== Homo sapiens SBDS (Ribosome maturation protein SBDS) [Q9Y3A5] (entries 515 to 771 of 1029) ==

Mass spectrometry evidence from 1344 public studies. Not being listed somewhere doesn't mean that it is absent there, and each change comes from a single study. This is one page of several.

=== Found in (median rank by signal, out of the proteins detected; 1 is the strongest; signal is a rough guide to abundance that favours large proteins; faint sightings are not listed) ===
amniotic fluid cells  no. 1100 of 2700 (1 study)
LNCaP cells  no. 1700 of 6100 (6 studies, 1100 to 2300)
PL45 cells  no. 1000 of 2500 (1 study)
lung tumor  no. 1500 of 4700 (5 studies, 1400 to 1500)
skin tumor  no. 1700 of 6500 (1 study)
LUHMES cells  no. 1400 of 4700 (2 studies, 1200 to 1700)
outer annulus fibrosus  no. 820 of 1500 (1 study)
A375R cells  no. 1600 of 5600 (1 study)
EBC-1 cells  no. 1500 of 5000 (2 studies, 1400 to 1600)
PeTa cells  no. 1300 of 3700 (1 study)
liver microtissues  no. 770 of 1300 (1 study)
medulloblastoma  no. 1900 of 7700 (2 studies, 1100 to 2600)
hematopoietic stem cells  no. 1300 of 3500 (1 study)
SK-N-SH cells (Homo sapiens with Japanese encephalitis virus)  no. 1200 of 3200 (1 study)
choroid plexus organoids  no. 1700 of 6300 (1 study)
KYSE-270 cells  no. 1900 of 8300 (1 study)
mature scar  no. 800 of 1400 (1 study)
tear fluid  no. 1200 of 3100 (3 studies, 820 to 1200)
SK-OV-3 cells  no. 1300 of 3400 (6 studies, 450 to 1900)
mobilized peripheral blood CD34+ cells  no. 2000 of 8300 (1 study)
SUIT-2 cells  no. 1000 of 2300 (2 studies, 940 to 1100)
NB1 cells  no. 2000 of 8300 (2 studies, 1600 to 2300)
kidney  no. 1400 of 4200 (4 studies, 950 to 1900)
olfactory bulb  no. 1200 of 3000 (2 studies, 970 to 1400)
KBM-7 cells  no. 1900 of 7500 (1 study)
esophageal epithelium  no. 1100 of 2500 (1 study)
lung alveoli  no. 900 of 1700 (1 study)
epidermis  no. 1100 of 2600 (1 study)
astrocytes (Homo sapiens with Human immunodeficiency virus 1 with Severe acute respiratory syndrome coronavirus 2)  no. 1600 of 5600 (1 study)
LNCaP-abl cells  no. 950 of 1900 (1 study)
adipose-derived stem cells  no. 1200 of 3100 (1 study)
alveolar type 2 epithelial cells  no. 1100 of 2600 (1 study)
Huh-7 Lunet cells  no. 1100 of 2700 (1 study)
DKFZ-BT66 cells  no. 1700 of 5700 (1 study)
liver  no. 1500 of 4800 (18 studies, middle half 1100 to 1800)
type 1 skeletal muscle fibers  no. 960 of 1900 (1 study)
U-87 MG cells  no. 1600 of 5200 (4 studies, 1200 to 1800)
myocardium  no. 1200 of 2800 (1 study)
leukemic stem/progenitor cells  no. 2000 of 7800 (1 study)
hepatocyte spheroids  no. 1300 of 3200 (3 studies, 920 to 1400)
iPS cells  no. 1800 of 6700 (2 studies, 1400 to 2300)
temporal cortex  no. 1600 of 4800 (2 studies, 1300 to 1800)
SK-N-SH cells (Homo sapiens with West Nile virus)  no. 1300 of 3200 (1 study)
amnion  no. 1000 of 2100 (1 study)
granulosa cells  no. 1500 of 4600 (3 studies, 1100 to 2400)
kidney tubulointerstitium  no. 1900 of 6800 (1 study)
visceral adipose tissue  no. 1100 of 2400 (2 studies, 990 to 1200)
SK-MEL-28 cells  no. 1900 of 7000 (2 studies, 1600 to 2200)
bone marrow mesenchymal progenitor cells  no. 1300 of 3500 (1 study)
cerebral organoids  no. 1800 of 6100 (7 studies, 960 to 2300)
C3A cells  no. 1300 of 3400 (1 study)
HSMM-C3 cells  no. 1500 of 4100 (1 study)
SK-N-BE(2)-C cells  no. 1600 of 4700 (1 study)
dorsolateral prefrontal cortex  no. 1200 of 2800 (1 study)
HK-2 cells  no. 1600 of 4600 (2 studies, 1300 to 1800)
A673 cells  no. 1800 of 5900 (2 studies, 1000 to 2500)
exocrine pancreas  no. 1800 of 5800 (2 studies, 1100 to 2400)
UT-7 cells  no. 1800 of 5900 (1 study)
medulla oblongata  no. 1200 of 2900 (1 study)
THP-1 cells  no. 1600 of 4800 (17 studies, middle half 1400 to 2000)
skeletal muscle fibers  no. 1100 of 2200 (5 studies, 1100 to 1700)
intestine  no. 1200 of 2600 (1 study)
urothelial tumoroids  no. 1400 of 3800 (1 study)
T cells  no. 1500 of 4400 (5 studies, 540 to 2100)
colon mucosa  no. 1400 of 3700 (4 studies, 1200 to 1500)
NLF cells  no. 1400 of 3600 (1 study)
high-grade glioma  no. 1400 of 3500 (2 studies, 1200 to 1500)
Huh7 xenograft tumor (Homo sapiens with Mus musculus)  no. 1600 of 4400 (1 study)
sensorimotor cortex  no. 1300 of 3200 (1 study)
trophoblast stem cells  no. 1700 of 5200 (2 studies, 1200 to 2300)
RT-112 cells  no. 1200 of 2600 (2 studies, 610 to 1800)
organotypic epidermis  no. 1900 of 6700 (1 study)
platelets  no. 1400 of 3500 (5 studies, 820 to 1600)
monocytes  no. 1300 of 2900 (2 studies, 980 to 1600)
tumor  no. 1900 of 6200 (1 study)
iPSC-derived cardiomyocytes  no. 1900 of 6100 (6 studies, 1100 to 3500)
HMy2.C1R cells  no. 2100 of 7700 (1 study)
2102Ep cells  no. 1400 of 3200 (1 study)
gingival crevicular fluid (Homo sapiens with microbial community)  no. 1200 of 2500 (1 study)
BT40 cells  no. 1600 of 4600 (1 study)
pancreatic ductal adenocarcinoma cells  no. 910 of 1400 (1 study)
THP-1 cells (Homo sapiens with Semliki Forest virus)  no. 1700 of 4900 (1 study)
bile  no. 1100 of 2000 (2 studies, 1000 to 1200)
breast cell lines  no. 1200 of 2300 (1 study)
MEG-01 cells  no. 2100 of 7300 (2 studies, 1900 to 2200)
NIH:OVCAR-3 cells  no. 1700 of 4900 (1 study)
middle temporal gyrus  no. 1400 of 3200 (1 study)
iPSC-derived retinal pigment epithelium  no. 2100 of 7600 (1 study)
NB4 cells  no. 1700 of 4900 (2 studies, 1600 to 1800)
iPSC-derived cortical neurons  no. 1800 of 5500 (2 studies)
Mono-Mac-6 cells  no. 1900 of 6000 (1 study)
semen  no. 1000 of 1800 (1 study)
peripheral blood mononuclear cells  no. 1900 of 6100 (4 studies, 1200 to 3100)
Jurkat cells  no. 2000 of 6500 (14 studies, middle half 1900 to 2500)
A549-ACE2 cells (Homo sapiens with Severe acute respiratory syndrome-related coronavirus)  no. 1800 of 5700 (1 study)
iPSC-derived podocytes  no. 1400 of 3400 (1 study)
frontal cortex  no. 1500 of 3900 (4 studies, 930 to 1800)
LS174T cells  no. 1700 of 4700 (2 studies, 1200 to 2200)
MOLT-4 cells  no. 1800 of 5600 (2 studies, 1400 to 2300)
skeletal muscle myotubes  no. 1400 of 3400 (2 studies, 1200 to 1700)
mitral valve  no. 1300 of 3000 (1 study)
CD3+ T cells  no. 1400 of 3100 (1 study)
induced hepatocytes  no. 1900 of 5900 (1 study)
cerebellum  no. 1500 of 3700 (4 studies, 1000 to 2200)
embryonic stem cells  no. 2100 of 7200 (5 studies, 1600 to 3400)
Patu-T cells  no. 1300 of 2800 (1 study)
exocrine pancreas parenchyma  no. 1200 of 2500 (1 study)
pancreatic tumor stroma  no. 1100 of 1900 (1 study)
oral squamous cell carcinoma  no. 1700 of 4600 (1 study)
MM.1S cells  no. 1900 of 5600 (8 studies, middle half 1600 to 2000)
MM6 cells  no. 1900 of 5900 (1 study)
NUGC-4 cells  no. 1200 of 2300 (1 study)
colon cancer cells  no. 2000 of 6100 (1 study)
cortical organoids  no. 1800 of 4900 (4 studies, 1200 to 2200)
low-grade serous ovarian cancer cells  no. 1500 of 3400 (1 study)
urothelial tumor cells  no. 1600 of 3700 (1 study)
mature monocyte-derived dendritic cells  no. 1600 of 3800 (1 study)
temporal lobe  no. 1600 of 3800 (1 study)
alveoli  no. 960 of 1400 (1 study)
HFE cells  no. 1000 of 1700 (1 study)
CD34+ hematopoietic stem/progenitor cells  no. 2100 of 7000 (1 study)
iPSC-derived endothelial cells  no. 2100 of 6700 (1 study)
CD8+ CAR-T cells  no. 2100 of 6400 (1 study)
ACH-3P cells  no. 1300 of 2600 (1 study)
iPSC-derived cardiac cells  no. 2100 of 6800 (1 study)
placenta  no. 1200 of 2100 (2 studies, 930 to 1400)
MV4-11 cells  no. 2100 of 6300 (6 studies, 1200 to 3500)
SEM cells  no. 2400 of 8100 (1 study)
UPMM2 cells  no. 1400 of 3000 (1 study)
prostate  no. 1300 of 2500 (3 studies, 790 to 1500)
SK-N-SH cells  no. 1500 of 3300 (1 study)
skin mast cells  no. 1400 of 2900 (1 study)
proximal tubular epithelial cells  no. 2100 of 6400 (1 study)
bone marrow reticulocytes  no. 1100 of 1700 (1 study)
epithelium overlying fibroblastic foci  no. 1300 of 2500 (1 study)
OMM2.3 cells  no. 1500 of 3300 (1 study)
placental villi (Homo sapiens with Zika virus)  no. 1500 of 3200 (1 study)
RH36 cells  no. 1700 of 4300 (1 study)
metastatic tumor  no. 1200 of 2100 (1 study)
podocytes  no. 1400 of 2700 (2 studies, 1100 to 1700)
stem cell-derived cerebral organoids  no. 2000 of 5600 (1 study)
ascending colon  no. 1300 of 2300 (1 study)
breast tumor  no. 1500 of 3200 (7 studies, 700 to 1700)
HEL92.1.7 cells  no. 2100 of 5800 (1 study)
skull  no. 1800 of 4200 (2 studies, 1300 to 2200)
PLB-985 cells  no. 2100 of 5900 (1 study)
Expi293F cells  no. 1600 of 3400 (1 study)
lymph node  no. 1200 of 2000 (1 study)
induced pluripotent stem cells  no. 2400 of 7700 (14 studies, middle half 2200 to 2600)
cardiac organoids  no. 2000 of 5200 (2 studies, 1800 to 2200)
muscle-tendon tissue  no. 1500 of 3000 (1 study)
stem cell-derived cardiomyocyte aggregates  no. 1700 of 4000 (1 study)
CD4+ CAR-T cells  no. 2000 of 5100 (1 study)
hepatocytes  no. 1600 of 3500 (7 studies, 830 to 3000)
AML cells  no. 2100 of 5700 (3 studies, 850 to 3000)
BeWo b30 cells  no. 1800 of 4000 (1 study)
monocyte-derived mature dendritic cells  no. 1700 of 3900 (1 study)
iPSC-derived microglia  no. 2300 of 6700 (2 studies, 1900 to 2700)
honeycomb cyst airway  no. 1700 of 3500 (1 study)
brain organoids (Homo sapiens with Oropouche virus)  no. 2000 of 5200 (1 study)
pancreatic stroma  no. 1300 of 2000 (1 study)
RS4;11 cells  no. 2200 of 5800 (1 study)
mature monocyte-derived dendritic cells (Homo sapiens with human herpesvirus 1)  no. 1800 of 3800 (1 study)
EGI-1 cells  no. 2200 of 5800 (1 study)
macrophages  no. 1800 of 3900 (1 study)
craniopharyngioma  no. 1700 of 3600 (1 study)
sputum  no. 1300 of 1900 (2 studies)
entorhinal cortex  no. 2000 of 4800 (1 study)
pancreatic tumor epithelium  no. 1700 of 3200 (1 study)
PL-21 cells  no. 2300 of 5700 (1 study)
placental villi  no. 1700 of 3200 (1 study)
UMRC-2 cells  no. 1500 of 2400 (1 study)
blood  no. 1700 of 3400 (1 study)
BT12 cells  no. 1400 of 2400 (1 study)
thyroid  no. 1300 of 1900 (1 study)
naive pluripotent stem cells  no. 2000 of 4300 (1 study)
kidney organoids  no. 1900 of 3800 (2 studies, 1600 to 2100)
monocyte-derived mature dendritic cells (Homo sapiens with Human alphaherpesvirus 1)  no. 1900 of 3900 (1 study)
conventional CD4+ T cells  no. 1700 of 3000 (1 study)
iPSC-derived macrophages  no. 2100 of 4500 (4 studies, 1600 to 3300)
regulatory T cells  no. 1700 of 3100 (1 study)
parietal cortex  no. 1900 of 3700 (1 study)
H1944 cells  no. 1600 of 2700 (1 study)
temporal artery  no. 2000 of 4200 (1 study)
HPAC cells  no. 1400 of 2200 (2 studies, 1300 to 1600)
occipital artery  no. 2000 of 4200 (1 study)
CD8+ T cells  no. 1600 of 2600 (1 study)
myospheres  no. 1500 of 2500 (1 study)
vertebra  no. 2300 of 5700 (1 study)
OCI-AML2 cells  no. 2300 of 5200 (2 studies, 1600 to 2900)
C-28/I2 cells  no. 1900 of 3800 (1 study)
skull bone marrow  no. 2100 of 4300 (1 study)
urine  no. 1500 of 2300 (1 study)
OVCAR-3 cells  no. 2900 of 8700 (2 studies, 1700 to 4200)
bone marrow leukemic blasts  no. 1500 of 2200 (1 study)
OCI-AML3 cells  no. 2100 of 4300 (3 studies, 990 to 2800)
ChiPS4 cells  no. 2000 of 3900 (1 study)
aortic valve  no. 2000 of 3800 (1 study)
CD8+ T cell clones  no. 1700 of 2800 (1 study)
intermediate monocytes  no. 2000 of 4100 (1 study)
diffuse intrinsic pontine glioma cells  no. 1800 of 3300 (1 study)
monocyte-derived macrophages  no. 2400 of 5700 (6 studies, 2000 to 3700)
induced regulatory T cells  no. 1900 of 3500 (1 study)
intrahepatic cholangiocarcinoma cell lines  no. 1600 of 2700 (1 study)
hepatocyte-like cells  no. 1800 of 3300 (1 study)
IMR-32 cells  no. 1800 of 3200 (1 study)
right atrial appendage  no. 2000 of 3900 (1 study)
KG-1a cells  no. 2500 of 6000 (1 study)
pheochromocytoma cells  no. 2000 of 3600 (1 study)
SD-1 cells  no. 2500 of 5700 (1 study)
small airway  no. 1700 of 2600 (1 study)
N/TERT-1 keratinocytes  no. 2700 of 6900 (1 study)
UPMM3 cells  no. 1900 of 3200 (1 study)
CD4+ T cells  no. 2400 of 5200 (4 studies, 1100 to 3800)
OV231 cells  no. 2800 of 7200 (1 study)
cardiac microtissue  no. 1900 of 3300 (1 study)
OPM-2 cells  no. 3000 of 8100 (1 study)
SET-2 cells  no. 2500 of 5900 (1 study)
circulating osteoprogenitor cells  no. 1800 of 2900 (1 study)
ME-1 cells  no. 2500 of 5800 (1 study)
T-ALL cells  no. 2900 of 7500 (1 study)
melanoma tumor  no. 1700 of 2700 (1 study)
neutrophils  no. 2100 of 3800 (2 studies, 1600 to 2500)
monocyte-derived mature dendritic cells (Homo sapiens with Human alphaherpesvirus 2)  no. 2100 of 3900 (1 study)
SKM-1 cells  no. 2600 of 6000 (1 study)
anus  no. 1700 of 2600 (1 study)
MOLM-13 cells  no. 2600 of 5800 (3 studies, 1500 to 2600)
occipital cortex  no. 2100 of 3800 (1 study)
H9 embryonic stem cells  no. 2300 of 4600 (1 study)
pelvis bone marrow  no. 2500 of 5500 (1 study)
peripheral blood leukemia cells  no. 2600 of 5600 (3 studies, 2300 to 2700)
KGN cells  no. 2200 of 4100 (3 studies, 1300 to 2300)
OCI-AML5 cells  no. 2700 of 5900 (1 study)
SIG-M5 cells  no. 2700 of 5800 (1 study)
CuFi-5 cells  no. 2100 of 3700 (1 study)
nasal epithelium ALI culture (Homo sapiens with Severe acute respiratory syndrome coronavirus 2)  no. 2300 of 4300 (1 study)
nasal epithelium ALI culture  no. 2300 of 4300 (1 study)
teratoma  no. 2100 of 3400 (1 study)
pluripotent stem cells  no. 2700 of 5600 (1 study)
mature monocyte-derived dendritic cells (Homo sapiens with human herpesvirus 2)  no. 2200 of 3800 (1 study)
EOL-1 cells  no. 2800 of 5900 (1 study)
brainstem organoids  no. 2000 of 3000 (1 study)
thymus  no. 2000 of 3100 (1 study)
prostate tumor orthograft (Homo sapiens with Mus musculus)  no. 2000 of 3100 (1 study)
pelvis  no. 2700 of 5400 (1 study)
frontal lobe  no. 2000 of 3000 (1 study)
activated CD4+ T cells  no. 2200 of 3400 (1 study)
pluripotent stem cell-derived neurons  no. 2400 of 4100 (1 study)
AML blasts  no. 2800 of 5800 (2 studies, 2700 to 3000)
HMC3 cells  no. 3400 of 8100 (2 studies, 2700 to 4200)
2-cell embryo  no. 3000 of 6100 (1 study)
SeAx cells  no. 2300 of 3500 (1 study)
HEL cells  no. 2800 of 5500 (1 study)
pancreatic cancer cell lines  no. 2300 of 3500 (1 study)
MUTZ-3 cells  no. 2500 of 4200 (1 study)
NBL-S cells  no. 2500 of 3900 (1 study)
premotor cortex  no. 2400 of 3700 (1 study)